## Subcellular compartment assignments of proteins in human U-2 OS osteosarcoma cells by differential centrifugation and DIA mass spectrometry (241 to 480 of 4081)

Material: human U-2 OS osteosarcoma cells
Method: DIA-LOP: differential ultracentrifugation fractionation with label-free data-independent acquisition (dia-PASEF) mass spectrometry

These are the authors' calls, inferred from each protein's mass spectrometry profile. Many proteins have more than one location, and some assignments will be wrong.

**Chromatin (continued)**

| Gene name | Description | Note |
| --- | --- | --- |
| GATAD2A | Transcriptional repressor p66-alpha |  |
| GATAD2B | Transcriptional repressor p66-beta |  |
| GLYR1 | Cytokine-like nuclear factor N-PAC |  |
| GTF2I | General transcription factor II-I |  |
| GTF3C1 | General transcription factor 3C polypeptide 1 |  |
| GTF3C2 | General transcription factor 3C polypeptide 2 |  |
| GTF3C3 | General transcription factor 3C polypeptide 3 |  |
| H1-0 | Histone H1.0 |  |
| H1-1 | Histone H1.1 |  |
| H1-2 | Histone H1.2 |  |
| H1-4 | Histone H1.4 |  |
| H2AC21 | Histone H2A type 2-B |  |
| H3-3A | Histone H3.3 |  |
| H3-7 | Histone H3-7 |  |
| HDGFL3 | Hepatoma-derived growth factor-related protein 3 |  |
| HIRA | Protein HIRA |  |
| HLTF | Helicase-like transcription factor |  |
| HMG20A | High mobility group protein 20A |  |
| HMGA1 | High mobility group protein HMG-I/HMG-Y |  |
| HMGN1 | Non-histone chromosomal protein HMG-14 |  |
| HMGXB4 | HMG domain-containing protein 4 |  |
| HP1BP3 | Heterochromatin protein 1-binding protein 3 |  |
| ING3 | Inhibitor of growth protein 3 |  |
| JUN | Transcription factor Jun |  |
| JUNB | Transcription factor JunB |  |
| KANSL1 | KAT8 regulatory NSL complex subunit 1 |  |
| KANSL3 | KAT8 regulatory NSL complex subunit 3 |  |
| KAT2A | Histone acetyltransferase KAT2A |  |
| KAT6A | Histone acetyltransferase KAT6A |  |
| KDM2A | Lysine-specific demethylase 2A |  |
| KDM5A | Lysine-specific demethylase 5A |  |
| KDM6A | Lysine-specific demethylase 6A |  |
| KIF20A | Kinesin-like protein KIF20A | annotated in UniProt as Golgi and cytoplasm |
| KIF20B | Kinesin-like protein KIF20B |  |
| KIF22 | Kinesin-like protein KIF22 |  |
| KIF4A | Chromosome-associated kinesin KIF4A |  |
| KMT2A | Histone-lysine N-methyltransferase 2A |  |
| KMT2D | Histone-lysine N-methyltransferase 2D |  |
| L3MBTL3 | Lethal(3)malignant brain tumor-like protein 3 |  |
| LIG3 | DNA ligase 3 |  |
| LIN37 | Protein lin-37 homolog |  |
| LIN9 | Protein lin-9 homolog |  |
| LRWD1 | Leucine-rich repeat and WD repeat-containing protein 1 |  |
| MAFG | Transcription factor MafG |  |
| MAU2 | MAU2 chromatid cohesion factor homolog |  |
| MAX | Protein max |  |
| MAZ | Myc-associated zinc finger protein |  |
| MBD3 | Methyl-CpG-binding domain protein 3 |  |
| MCM3AP | Germinal-center associated nuclear protein |  |
| MCRS1 | Microspherule protein 1 |  |
| MDC1 | Mediator of DNA damage checkpoint protein 1 |  |
| MEAF6 | Chromatin modification-related protein MEAF6 |  |
| MECP2 | Methyl-CpG-binding protein 2 |  |
| MEF2D | Myocyte-specific enhancer factor 2D |  |
| MEN1 | Menin |  |
| MGA | MAX gene-associated protein |  |
| MIDEAS | Mitotic deacetylase-associated SANT domain protein |  |
| MIS18BP1 | Mis18-binding protein 1 |  |
| MKI67 | Proliferation marker protein Ki-67 |  |
| MPHOSPH8 | M-phase phosphoprotein 8 |  |
| MSH3 | DNA mismatch repair protein Msh3 |  |
| MSL1 | Male-specific lethal 1 homolog |  |
| MSL2 | E3 ubiquitin-protein ligase MSL2 |  |
| MTA1 | Metastasis-associated protein MTA1 |  |
| MTA2 | Metastasis-associated protein MTA2 |  |
| MTA3 | Metastasis-associated protein MTA3 |  |
| NACC1 | Nucleus accumbens-associated protein 1 |  |
| NBN | Nibrin |  |
| NFIC | Nuclear factor 1 C-type |  |
| NFRKB | Nuclear factor related to kappa-B-binding protein |  |
| NIPBL | Nipped-B-like protein |  |
| NOL4L | Nucleolar protein 4-like |  |
| NOL8 | Nucleolar protein 8 |  |
| NR2C2 | Nuclear receptor subfamily 2 group C member 2 |  |
| NSD2 | Histone-lysine N-methyltransferase NSD2 |  |
| NSD3 | Histone-lysine N-methyltransferase NSD3 |  |
| NSMCE3 | Non-structural maintenance of chromosomes element 3 homolog |  |
| ORC2 | Origin recognition complex subunit 2 |  |
| ORC3 | Origin recognition complex subunit 3 |  |
| ORC5 | Origin recognition complex subunit 5 |  |
| PARP1 | Poly [ADP-ribose] polymerase 1 |  |
| PATZ1 | POZ-, AT hook-, and zinc finger-containing protein 1 |  |
| PBX2 | Pre-B-cell leukemia transcription factor 2 |  |
| PDS5B | Sister chromatid cohesion protein PDS5 homolog B |  |
| PHC3 | Polyhomeotic-like protein 3 |  |
| PHF12 | PHD finger protein 12 |  |
| PHF14 | PHD finger protein 14 |  |
| PHF20L1 | PHD finger protein 20-like protein 1 |  |
| PHF21A | PHD finger protein 21A |  |
| PHF3 | PHD finger protein 3 |  |
| POGZ | Pogo transposable element with ZNF domain |  |
| POU2F1 | POU domain, class 2, transcription factor 1 |  |
| PPM1D | Protein phosphatase 1D |  |
| PRR12 | Proline-rich protein 12 |  |
| PSIP1 | PC4 and SFRS1-interacting protein |  |
| RAD18 | E3 ubiquitin-protein ligase RAD18 |  |
| RAD21 | Double-strand-break repair protein rad21 homolog |  |
| RAD50 | DNA repair protein RAD50 |  |
| RBPJ | Recombining binding protein suppressor of hairless |  |
| RIF1 | Telomere-associated protein RIF1 |  |
| RUNX1 | Runt-related transcription factor 1 |  |
| RUNX2 | Runt-related transcription factor 2 |  |
| RXRA | Retinoic acid receptor RXR-alpha |  |
| SAMD1 | Sterile alpha motif domain-containing protein 1 |  |
| SMAD4 | Mothers against decapentaplegic homolog 4 |  |
| SMARCA1 | SWI/SNF-related matrix-associated actin-dependent regulator of chromatin subfamily A member 1 |  |
| SMARCA2 | SWI/SNF-related matrix-associated actin-dependent regulator of chromatin subfamily A member 2 |  |
| SMARCA4 | SWI/SNF-related matrix-associated actin-dependent regulator of chromatin subfamily A member 4 |  |
| SMARCA5 | SWI/SNF-related matrix-associated actin-dependent regulator of chromatin subfamily A member 5 |  |
| SMARCB1 | SWI/SNF-related matrix-associated actin-dependent regulator of chromatin subfamily B member 1 |  |
| SMARCC2 | SWI/SNF complex subunit SMARCC2 |  |
| SMARCD1 | SWI/SNF-related matrix-associated actin-dependent regulator of chromatin subfamily D member 1 |  |
| SMARCD2 | SWI/SNF-related matrix-associated actin-dependent regulator of chromatin subfamily D member 2 |  |
| SMARCD3 | SWI/SNF-related matrix-associated actin-dependent regulator of chromatin subfamily D member 3 |  |
| SMARCE1 | SWI/SNF-related matrix-associated actin-dependent regulator of chromatin subfamily E member 1 |  |
| SMC5 | Structural maintenance of chromosomes protein 5 |  |
| SMC6 | Structural maintenance of chromosomes protein 6 |  |
| SP1 | Transcription factor Sp1 |  |
| SP2 | Transcription factor Sp2 |  |
| SP3 | Transcription factor Sp3 |  |
| SP4 | Transcription factor Sp4 |  |
| SPEN | Msx2-interacting protein |  |
| SRBD1 | S1 RNA-binding domain-containing protein 1 |  |
| SRCAP | Helicase SRCAP |  |
| STAG1 | Cohesin subunit SA-1 |  |
| STAG2 | Cohesin subunit SA-2 |  |
| SUZ12 | Polycomb protein SUZ12 |  |
| TADA2B | Transcriptional adapter 2-beta |  |
| TAF1 | Transcription initiation factor TFIID subunit 1 |  |
| TAF3 | Transcription initiation factor TFIID subunit 3 |  |
| TAF4 | Transcription initiation factor TFIID subunit 4 |  |
| TAF5 | Transcription initiation factor TFIID subunit 5 |  |
| TASOR2 | Protein TASOR 2 |  |
| TCF20 | Transcription factor 20 |  |
| TERF2 | Telomeric repeat-binding factor 2 |  |
| TFAP4 | Transcription factor AP-4 |  |
| TINF2 | TERF1-interacting nuclear factor 2 |  |
| TMPO | Lamina-associated polypeptide 2, isoform alpha |  |
| TOP2A | DNA topoisomerase 2-alpha |  |
| TOP2B | DNA topoisomerase 2-beta |  |
| TOP3A | DNA topoisomerase 3-alpha | annotated in UniProt as mitochondrion |
| TOPBP1 | DNA topoisomerase 2-binding protein 1 |  |
| TRRAP | Transformation/transcription domain-associated protein |  |
| UBN1 | Ubinuclein-1 |  |
| UHRF1 | E3 ubiquitin-protein ligase UHRF1 |  |
| URB1 | Nucleolar pre-ribosomal-associated protein 1 |  |
| URB2 | Unhealthy ribosome biogenesis protein 2 homolog |  |
| USF2 | Upstream stimulatory factor 2 |  |
| USP3 | Ubiquitin carboxyl-terminal hydrolase 3 |  |
| USP36 | Ubiquitin carboxyl-terminal hydrolase 36 |  |
| VPS72 | Vacuolar protein sorting-associated protein 72 homolog |  |
| XPC | DNA repair protein complementing XP-C cells |  |
| YEATS2 | YEATS domain-containing protein 2 |  |
| YEATS4 | YEATS domain-containing protein 4 |  |
| ZBTB7A | Zinc finger and BTB domain-containing protein 7A |  |
| ZMYM2 | Zinc finger MYM-type protein 2 |  |
| ZMYM3 | Zinc finger MYM-type protein 3 |  |
| ZMYM4 | Zinc finger MYM-type protein 4 |  |
| ZMYND8 | MYND-type zinc finger-containing chromatin reader ZMYND8 |  |
| ZNF143 | Zinc finger protein 143 |  |
| ZNF217 | Zinc finger protein 217 |  |
| ZNF22 | Zinc finger protein 22 |  |
| ZNF280C | Zinc finger protein 280C |  |
| ZNF281 | Zinc finger protein 281 |  |
| ZNF516 | Zinc finger protein 516 |  |
| ZNF532 | Zinc finger protein 532 |  |
| ZNF579 | Zinc finger protein 579 |  |
| ZNF592 | Zinc finger protein 592 |  |
| ZNF768 | Zinc finger protein 768 |  |

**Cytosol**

| Symbol | Name | Note |
| --- | --- | --- |
| AACS | Acetoacetyl-CoA synthetase |  |
| AAGAB | Alpha- and gamma-adaptin-binding protein p34 |  |
| AAMDC | Mth938 domain-containing protein |  |
| AAMP | Angio-associated migratory cell protein |  |
| AARS1 | Alanine--tRNA ligase, cytoplasmic |  |
| AARSD1 | Alanyl-tRNA editing protein Aarsd1 |  |
| AASDHPPT | L-aminoadipate-semialdehyde dehydrogenase-phosphopantetheinyl transferase |  |
| ABHD14B | Putative protein-lysine deacylase ABHD14B |  |
| ABITRAM | Protein Abitram | annotated in UniProt as nucleus and cell projection |
| ABR | Active breakpoint cluster region-related protein | annotated in UniProt as cell projection and dendritic spine |
| ABRAXAS2 | BRISC complex subunit Abraxas 2 |  |
| ACAT2 | Acetyl-CoA acetyltransferase, cytosolic |  |
| ACBD6 | Acyl-CoA-binding domain-containing protein 6 |  |
| ACO1 | Cytoplasmic aconitate hydratase |  |
| ACOT7 | Cytosolic acyl coenzyme A thioester hydrolase |  |
| ACP1 | Low molecular weight phosphotyrosine protein phosphatase |  |
| ACTN1 | Alpha-actinin-1 |  |
| ACTN4 | Alpha-actinin-4 |  |
| ACTR5 | Actin-related protein 5 |  |
| ACY1 | Aminoacylase-1 |  |
| ACYP1 | Acylphosphatase-1 |  |
| ADA | Adenosine deaminase |  |
| ADAT2 | tRNA-specific adenosine deaminase 2 |  |
| ADH5 | Alcohol dehydrogenase class-3 |  |
| ADI1 | Acireductone dioxygenase |  |
| ADK | Adenosine kinase |  |
| ADO | 2-aminoethanethiol dioxygenase |  |
| ADPRS | ADP-ribosylhydrolase ARH3 |  |
| ADSL | Adenylosuccinate lyase |  |
| ADSS2 | Adenylosuccinate synthetase isozyme 2 |  |
| AHCY | Adenosylhomocysteinase |  |
| AHCYL1 | S-adenosylhomocysteine hydrolase-like protein 1 |  |
| AHSA1 | Activator of 90 kDa heat shock protein ATPase homolog 1 |  |
| AIMP1 | Aminoacyl tRNA synthase complex-interacting multifunctional protein 1 |  |
| AIMP2 | Aminoacyl tRNA synthase complex-interacting multifunctional protein 2 |  |
| AIP | AH receptor-interacting protein |  |
| AK1 | Adenylate kinase isoenzyme 1 |  |
| AK6 | Adenylate kinase isoenzyme 6 |  |
| AKAP12 | A-kinase anchor protein 12 |  |
| AKR1A1 | Aldo-keto reductase family 1 member A1 |  |
| AKR1B1 | Aldo-keto reductase family 1 member B1 |  |
| AKR1C3 | Aldo-keto reductase family 1 member C3 |  |
| AKR1E2 | 1,5-anhydro-D-fructose reductase |  |
| AKR7A2 | Aflatoxin B1 aldehyde reductase member 2 |  |
| AKT1 | RAC-alpha serine/threonine-protein kinase |  |
| AKT1S1 | Proline-rich AKT1 substrate 1 |  |
| AKT2 | RAC-beta serine/threonine-protein kinase |  |
| AKT3 | RAC-gamma serine/threonine-protein kinase |  |
| ALAD | Delta-aminolevulinic acid dehydratase |  |
| ALDH9A1 | 4-trimethylaminobutyraldehyde dehydrogenase |  |
| ALDOA | Fructose-bisphosphate aldolase A |  |
| ALDOC | Fructose-bisphosphate aldolase C |  |
| ALKBH8 | tRNA (carboxymethyluridine(34)-5-O)-methyltransferase ALKBH8 |  |
| AMDHD2 | N-acetylglucosamine-6-phosphate deacetylase |  |
| AMPD2 | AMP deaminase 2 |  |
| ANKFY1 | Rabankyrin-5 |  |
| ANKMY2 | Ankyrin repeat and MYND domain-containing protein 2 | annotated in UniProt as cell projection and cilium |
| ANKRD13A | Ankyrin repeat domain-containing protein 13A | annotated in UniProt as cell membrane and late endosome |
| ANKRD28 | Serine/threonine-protein phosphatase 6 regulatory ankyrin repeat subunit A |  |
| ANKRD40 | Ankyrin repeat domain-containing protein 40 |  |
| ANKRD50 | Ankyrin repeat domain-containing protein 50 | annotated in UniProt as endosome |
| ANKRD52 | Serine/threonine-protein phosphatase 6 regulatory ankyrin repeat subunit C |  |
| ANKRD54 | Ankyrin repeat domain-containing protein 54 |  |
| ANKS1A | Ankyrin repeat and SAM domain-containing protein 1A |  |
| ANP32A | Acidic leucine-rich nuclear phosphoprotein 32 family member A |  |
| ANP32B | Acidic leucine-rich nuclear phosphoprotein 32 family member B |  |
| ANP32E | Acidic leucine-rich nuclear phosphoprotein 32 family member E |  |
| ANXA1 | Annexin A1 |  |
| ANXA11 | Annexin A11 |  |
| ANXA2 | Annexin A2 | annotated in UniProt as secreted and extracellular space |
| ANXA3 | Annexin A3 |  |